Protein phosphatase PP2A regulatory subunit B (RHTO_02277), Rhodotorula toruloides [M7WS84]

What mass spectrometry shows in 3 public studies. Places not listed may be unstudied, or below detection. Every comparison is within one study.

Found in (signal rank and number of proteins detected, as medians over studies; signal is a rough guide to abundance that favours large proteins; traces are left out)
  cultured cells  #1200 of 2800 (3 studies, 690 to 1200)

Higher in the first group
  Rhodotorula toruloides cells grown on xylose in batch bioreactors | 120 h stationary phase vs 48 h exponential phase | 1.8× (n=3)
  Rhodotorula toruloides cells grown on xylose in batch bioreactors | 168 h late stationary phase vs 48 h exponential phase | 1.9× (n=3)